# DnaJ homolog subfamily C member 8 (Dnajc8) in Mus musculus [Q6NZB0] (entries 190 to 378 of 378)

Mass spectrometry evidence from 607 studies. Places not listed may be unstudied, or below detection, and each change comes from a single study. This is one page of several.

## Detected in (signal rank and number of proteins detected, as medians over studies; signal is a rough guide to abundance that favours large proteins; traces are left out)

* cardiac endothelial cells	rank 1100 of 2100 (1 study)
* IMG microglial cells	rank 2100 of 7700 (2 studies, 1700 to 2500)
* visceral adipose tissue	rank 1900 of 6300 (2 studies, 1200 to 2600)
* ileum	rank 1900 of 6100 (1 study)
* muscle	rank 1400 of 3500 (2 studies)
* Hepa 1-6 cells	rank 1900 of 6100 (2 studies)
* sublingual gland	rank 1500 of 3900 (1 study)
* heart left ventricle	rank 1600 of 4600 (4 studies, 1100 to 1900)
* small cell lung cancer cells	rank 1800 of 5700 (1 study)
* back skin	rank 1500 of 3600 (1 study)
* colon epithelial cells	rank 1900 of 5800 (4 studies, 620 to 3100)
* kidney medullary cells	rank 1600 of 4200 (1 study)
* spinal cord macrophages	rank 2300 of 8400 (1 study)
* heart	rank 1700 of 4700 (17 studies, middle half 1400 to 2400)
* skeletal muscle	rank 1500 of 3700 (5 studies, 1200 to 2100)
* alveolar macrophages	rank 1600 of 4000 (1 study)
* distal colon	rank 2000 of 6000 (1 study)
* hepatocytes	rank 2100 of 6600 (3 studies, 1400 to 3600)
* cecum	rank 1700 of 4200 (1 study)
* subcutaneous adipose tissue	rank 2100 of 6200 (2 studies, 1300 to 2800)
* proximal colon	rank 2000 of 5900 (1 study)
* dorsal root ganglion	rank 2300 of 7900 (3 studies, 1700 to 2500)
* intestinal epithelial cells	rank 2200 of 7300 (1 study)
* Pfa1 embryonic fibroblasts	rank 1200 of 1900 (1 study)
* macrophages	rank 2000 of 5500 (2 studies, 1800 to 2100)
* osteoclasts	rank 1600 of 3400 (1 study)
* liver endothelial cells	rank 1700 of 4100 (1 study)
* glomeruli	rank 2700 of 9700 (1 study)
* KPK cells	rank 1600 of 3700 (1 study)
* type II pneumocytes	rank 1100 of 1600 (1 study)
* thalamus	rank 2600 of 8800 (1 study)
* cerebral cortex	rank 2200 of 6300 (11 studies, middle half 2000 to 2800)
* lung tumor-derived cells	rank 1200 of 1800 (1 study)
* Hoxb8-derived macrophages	rank 2000 of 5100 (2 studies, 1700 to 2200)
* thoracic aorta	rank 2500 of 7900 (1 study)
* cancer-associated fibroblasts	rank 2100 of 5500 (1 study)
* epididymal white adipose tissue	rank 2100 of 5500 (4 studies, 460 to 2600)
* prefrontal cortex	rank 2100 of 5600 (4 studies, 1900 to 3100)
* small intestine	rank 2200 of 6000 (2 studies, 1900 to 2500)
* hippocampus	rank 2100 of 5400 (22 studies, middle half 1700 to 2900)
* reprogrammed hepatocytes	rank 1800 of 3800 (1 study)
* AML12 cells	rank 1900 of 4100 (3 studies, 1700 to 1900)
* small intestine epithelium	rank 1900 of 4200 (2 studies, 1400 to 2400)
* kidney cortex	rank 1200 of 1800 (1 study)
* frontal cortex	rank 2200 of 5400 (2 studies, 2100 to 2200)
* astrocytes	rank 2400 of 6200 (1 study)
* primary hepatocytes	rank 2100 of 4900 (2 studies, 1500 to 2700)
* primary myoblasts	rank 2100 of 5000 (2 studies, 1700 to 2600)
* granulosa cells	rank 1700 of 3200 (1 study)
* right atrium	rank 2200 of 5500 (2 studies, 1100 to 3400)
* KP-1 cells	rank 1800 of 3600 (1 study)
* soleus muscle	rank 2100 of 4900 (4 studies, 1600 to 3000)
* striatum	rank 2400 of 6100 (6 studies, 1800 to 2700)
* subcutaneous white adipose tissue	rank 2400 of 6100 (3 studies, 2000 to 4200)
* olfactory bulb	rank 2200 of 5200 (2 studies, 2000 to 2500)
* liver	rank 2400 of 5700 (51 studies, middle half 1900 to 3200)
* cardiac outflow tract	rank 2500 of 6200 (1 study)
* podocytes	rank 2300 of 5500 (2 studies, 1400 to 3300)
* kidney	rank 2400 of 5700 (17 studies, middle half 2000 to 2800)
* hypothalamus	rank 2500 of 6200 (6 studies, 1100 to 3100)
* C2C12 myotubes	rank 2400 of 5400 (2 studies, 1400 to 3400)
* brain	rank 2400 of 5600 (35 studies, middle half 1900 to 3000)
* ventral tegmental area	rank 1900 of 3200 (1 study)
* submandibular gland	rank 2000 of 3900 (1 study)
* muscle-tendon junction	rank 1900 of 3400 (1 study)
* tendon	rank 1800 of 3000 (2 studies, 1600 to 2000)
* kidney tubules	rank 2700 of 6600 (1 study)
* cortical astrocytes	rank 2700 of 6500 (1 study)
* NCU10K cells	rank 2000 of 3600 (1 study)
* pancreatic islets	rank 2600 of 5900 (5 studies, 1500 to 4100)
* quadriceps muscle	rank 2300 of 4700 (2 studies, 1600 to 3100)
* cardiomyocytes	rank 2600 of 5800 (2 studies, 2600 to 2700)
* aorta	rank 2400 of 4600 (2 studies, 2000 to 2700)
* brown adipose tissue	rank 2400 of 4700 (6 studies, 1900 to 2700)
* circle of Willis	rank 2200 of 4000 (1 study)
* cortico-hippocampal neurons	rank 2200 of 3800 (1 study)
* hippocampal neurons	rank 3100 of 7300 (2 studies)
* spinal cord	rank 2100 of 3300 (4 studies, 1200 to 2800)
* brainstem	rank 2700 of 5000 (2 studies, 2100 to 3200)
* left ventricle	rank 2600 of 4900 (4 studies, 1400 to 3100)
* pancreas	rank 3300 of 7400 (2 studies, 2600 to 4000)
* MIN6 cells	rank 2900 of 5600 (2 studies, 1500 to 4300)
* bEnd.3 cells	rank 2900 of 5300 (2 studies, 2300 to 3400)
* right ventricle	rank 2900 of 4900 (3 studies, 1300 to 3100)
* large intestine	rank 3600 of 7300 (1 study)
* pericytes	rank 3100 of 5000 (1 study)
* primary neurons	rank 4200 of 9200 (1 study)
* full-grown oocytes	rank 2900 of 4200 (1 study)
* calvarial osteoblasts	rank 3200 of 4800 (1 study)
* mini-oocytes	rank 3700 of 6000 (1 study)
* mammary xenograft tumor (Homo sapiens with Mus musculus)	rank 4600 of 8100 (1 study)
* gonadal adipose tissue	rank 4400 of 6400 (1 study)

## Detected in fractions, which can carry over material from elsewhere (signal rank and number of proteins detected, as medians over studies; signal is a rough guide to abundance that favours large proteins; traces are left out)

* embryonic fibroblasts, chromatin gradient fraction 2	rank 130 of 1900 (1 study)
* embryonic fibroblasts, chromatin gradient fraction 3	rank 120 of 990 (1 study)
* MC38 cells, culture medium	rank 170 of 1800 (1 study)
* brain microvessels, microvascular fragments	rank 400 of 9100 (1 study)
* embryonic stem cells, nucleus	rank 290 of 4200 (3 studies, 190 to 440)
* stem cells, chromatin	rank 300 of 4300 (1 study)
* embryonic stem cells, chromatin	rank 290 of 3400 (4 studies, 130 to 480)
* RAW264.7 cells, phagosomes	rank 270 of 2800 (1 study)
* early differentiated embryonic stem cells, chromatin	rank 360 of 4200 (1 study)
* embryonic stem cells, nuclear extract	rank 320 of 3200 (2 studies, 280 to 350)
* mesothelial cells, cytosol	rank 380 of 4200 (1 study)
* retina outer nuclear layer, outer nuclear layer	rank 340 of 3200 (1 study)
* liver, pericentric heterochromatin	rank 300 of 2100 (1 study)
* mesothelial cells, membranes	rank 510 of 6000 (1 study)
* bone marrow, cytoplasm	rank 660 of 7300 (1 study)
* C2C12 cells, nucleus	rank 630 of 5800 (1 study)
* embryonic fibroblasts, chromatin gradient fraction 4	rank 360 of 1900 (1 study)
* cytotoxic T cells, culture medium	rank 270 of 1000 (1 study)
* liver, nucleus	rank 460 of 2800 (1 study)
* cortical cultures, culture medium (Mus musculus with Human alphaherpesvirus 1)	rank 460 of 2600 (1 study)
* epiblast stem cells, chromatin	rank 580 of 4000 (1 study)
* cortical cultures, culture medium	rank 480 of 2500 (1 study)
* brain, nucleus	rank 560 of 3100 (1 study)
* embryonic stem cells, cytosol	rank 600 of 3300 (1 study)
* bone marrow-derived dendritic cells, phagosomes	rank 560 of 2300 (1 study)
* bone marrow-derived macrophages, phagosomes	rank 600 of 2100 (1 study)
* small intestinal epithelial cells, cytosol	rank 930 of 4900 (1 study)
* brain, pericentric heterochromatin	rank 740 of 2800 (1 study)
* C2C12 cells, cytoplasm	rank 1200 of 6900 (1 study)
* liver, post-nuclear supernatant	rank 870 of 3800 (1 study)
* MH-S cells, extracellular vesicles	rank 930 of 4300 (1 study)
* bone marrow neutrophils, neutrophil extracellular traps	rank 970 of 4600 (1 study)
* bone marrow, membranes	rank 1300 of 8500 (1 study)
* bone marrow neutrophils, neutrophil extracellular traps (Mus musculus with SFTS virus)	rank 1000 of 4200 (1 study)
* small intestinal epithelial cells, membranes	rank 1300 of 6400 (1 study)
* pluripotent stem cells, chromatin	rank 1300 of 5600 (1 study)
* heart left ventricle, soluble fraction	rank 1400 of 5500 (1 study)
* lung, nuclear extract	rank 1700 of 7400 (1 study)

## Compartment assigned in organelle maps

* nucleus	liver

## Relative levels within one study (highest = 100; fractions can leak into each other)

* spleen 100, thymus 98
* blastocyst 100, morula 61, late 2-cell embryo 53, MII oocytes 50, down to 4-cell embryo 45
* microglia 100, cultured microglia 19, BV-2 cells 14
* small intestine 100, bone marrow 81, spleen 78, lung 74, down to heart 30
* paw skin 100, sciatic nerve 69, dorsal root ganglion 65, dorsal spinal cord 47
* fractions of 4T1 cells: blebbisomes 100, large extracellular vesicles 61, 2800 g pellet 38, small extracellular vesicles 25, down to motile vesicles 19

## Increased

* trametinib plus nintedanib (3 days) vs untreated, in secreted proteins in concentrated culture supernatant of mouse 9091 pancreatic cancer cells: 1.6x (n=3)
* trametinib plus nintedanib (7 days) vs untreated, in secreted proteins in concentrated culture supernatant of mouse 9091 pancreatic cancer cells: 2x (n=3)
* blastocyst vs full-grown oocyte, in blastocysts from C57BL/6J female x PWK/PhJ male mice, cultured in vitro from 8-cell embryos vs full-grown oocytes of C57BL/6J female mice: quantified only in Blastocyst (n=2)
* 12 weeks high-fat diet vs chow diet, in wild type, in brown adipose tissue of mice: 1.4x (n=4)
* wild-type Citrobacter rodentium infection vs uninfected, in intestinal epithelial cells isolated from the colon of mice: 1.4x (n=2)
* CCl4 vs olive oil control, in liver of male C57BL/6 mice: 1.3x (n=3)
* advanced NASH (fibrotic) vs normal, in liver of mice: 1.9x (n=8)
* monocytic MDSC vs TAM, in purified monocytic myeloid-derived suppressor cells differentiated ex vivo from bone marrow of C57BL/6 mice vs ex vivo differentiated bone marrow-derived myeloid cells of C57BL/6 mice cultured in B16F0-MCSF conditioned medium: 2.5x (n=3)
* valinomycin vs vehicle, in mouse NIH-3T3 fibroblasts: 3.3x (n=3)
* IFN-γ activation vs resting, in phagosomes isolated from RAW264.7 mouse macrophages: 2.7x (n=3)
* Pkp2 conditional knockout vs control, in right ventricle of mice: 1.4x (n=5)

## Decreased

* LPS + IL-4 stimulation vs naive, in primary B cells from mouse lymph nodes, activated in culture: 1.7x (n=3)
* anti-CD40 + IL-4 (40 h) vs naive, in B cells purified from lymph nodes of adult C57BL/6 mice: 1.7x (n=3)
* anti-IgM + anti-CD40 (40 h) vs naive, in B cells purified from lymph nodes of adult C57BL/6 mice: 1.6x (n=3)
* anti-IgM + anti-CD40 + IL-4 (40 h) vs naive, in B cells purified from lymph nodes of adult C57BL/6 mice: 1.5x (n=3)
* anti-IgM + IL-4 (40 h) vs naive, in B cells purified from lymph nodes of adult C57BL/6 mice: 1.8x (n=3)
* Compound 27 Elovl1 inhibitor (5 days) vs vehicle, in cytoplasmic fraction of bone marrow cells from INR leukemic mice co-cultured with bone marrow endothelial cells: 1.5x (n=3)
* CD3/CD28 activation for 24 h vs non-stimulated, empty vector, in primary CD4+ T cells from mice transduced with an empty vector: 1.5x (n=4)
* CD3/CD28 activation for 48 h vs non-stimulated, empty vector, in primary CD4+ T cells from mice transduced with an empty vector: 1.6x (n=4)
* CD3/CD28 stimulation for 48 h vs not stimulated, Foxk1 knockout, in CD8+ T cells from wild-type mice: 1.7x (n=4)
* CYLD-deficient vs wild-type, day 3 of reprogramming, in mouse embryonic fibroblasts and early iPSC colonies during reprogramming with Yamanaka factors: 2x (n=3)
* CYLD-deficient vs wild-type, day 4 of reprogramming, in mouse embryonic fibroblasts and early iPSC colonies during reprogramming with Yamanaka factors: 2.2x (n=3)
* 96 h vs 0 h, in mouse embryonic stem cell-derived gastruloids: 1.6x (n=3)
* 120 h vs 0 h, in mouse embryonic stem cell-derived gastruloids: 1.8x (n=3)
* 72 h vs 0 h, in mouse embryonic stem cell-derived gastruloids: 1.5x (n=3)
* 4 weeks vs 1 week of age, in kidney of C57BL/6J mice: 1.7x (n=10)
* postnatal day 1 vs embryonic day 15.5, wild type, in whole lenses of postnatal day 1 C57BL/6J mice vs whole lenses of embryonic day 15.5 C57BL/6J mice: 1.6x (n=3)
* IgE, IL-4 and IL-33 vs untreated, in cultured primary mouse mast cells: 1.6x (n=4)
* ERK inhibitor (24 h) vs DMSO, in primary myoblasts isolated from mouse gastrocnemius muscle and expanded in culture: 1.9x (n=3)
* zygotene vs leptotene spermatocytes, in sorted male germ cells from mouse testis: 1.6x (n=3)
* activated (CD11a-positive) vs control (CD11a-negative) CD4+ T cells, in P2rx7 knockout mice, in flow-sorted splenic CD4+ T cells from Plasmodium chabaudi-infected mice at day 6 of infection: 1.8x (n=3)

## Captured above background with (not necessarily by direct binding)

* EdU pulse-chase (2 h) vs DMSO control with 2 h chase, in streptavidin pull-downs of EdU-labelled DNA-bound proteins from murine polyomavirus-infected C57 mouse embryonic fibroblasts: quantified only in Chase EdU (n=5)
* FLAG-Eif4a2 isoform 1 pull-down vs empty FLAG vector, in anti-FLAG pull-downs from Eif4a2-knockout mouse embryonic stem cells: 2.3x (n=3)
* Morc3-3xFLAG pull-down vs untagged control pull-down, in anti-FLAG pull-downs from crosslinked chromatin of mouse embryonic stem cells: quantified only in Morc3-FLAG (n=3)
* wild-type Morc3-3xFLAG rescue pull-down vs untagged control pull-down, in anti-FLAG pull-downs from crosslinked chromatin of mouse embryonic stem cells: quantified only in Morc3 wt rescue (n=3)
* RACK2 pull-down vs beads without RACK2, both with 10 uM KIKIC peptide, in pull-downs with avidin beads from mouse liver lysate: 8x (n=2)

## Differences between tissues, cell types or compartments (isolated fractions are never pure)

* MoVes vs large EVs, in extracellular vesicles from mouse 4T1 breast cancer cells: 3.7x lower (n=3)
* isolated brain endothelial cells vs full brain tissue, in Mus musculus: 2x higher (n=4)
* GFP-positive interneurons vs GFP-negative cells, both sham, in Mus musculus: 1.8x lower (n=6)
* liver vs brain, in Mus musculus: 1.5x lower (n=2)
* lung vs liver, ZT7, in Mus musculus nuclear extract: 2x higher (n=3)
* nucleus vs whole cell input, in mouse neural stem cells: 1.6x higher (n=4)
* nucleus vs cytosol, in mouse neural stem cells: 1.5x higher (n=4)
* pDC vs cDC1, in Mus musculus: 1.6x lower (n=4)
* podocytes vs endothelial cells, in Mus musculus: 1.8x lower (n=5)
* outer nuclear layer vs photoreceptor segments, in control mice, in Mus musculus: 6.2x higher (n=6)
* TIS vs parental cell lysate, in Mus musculus T-cell blasts: 6.3x lower (n=3)
* TIS vs parental cell lysate, in Mus musculus T-cell blasts: 2.4x lower (n=3)
* exosomes vs parental cell lysate, in Mus musculus T-cell blasts: 7.5x lower (n=3)

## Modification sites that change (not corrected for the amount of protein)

* S35 phosphorylation (Q6NZB0): Ybx1 shRNA knockdown vs non-targeting shRNA, in mouse Ba/F3 pro-B cells expressing JAK2 V617F: quantified only in Ybx1 knockdown (n=4)
* S35 phosphorylation (Q6NZB0): high KCl (56 mM, 5 min) vs low KCl (5.6 mM, 5 min), in cultured hippocampal neurons from mouse embryos (DIV21): 2.4x higher (n=4)
* Y129 phosphotyrosine (Q6NZB0): Fgfr2 lacking exon 18 vs full-length Fgfr2, in mouse NMuMG mammary epithelial cells stably expressing the indicated construct: 2.4x higher (n=3)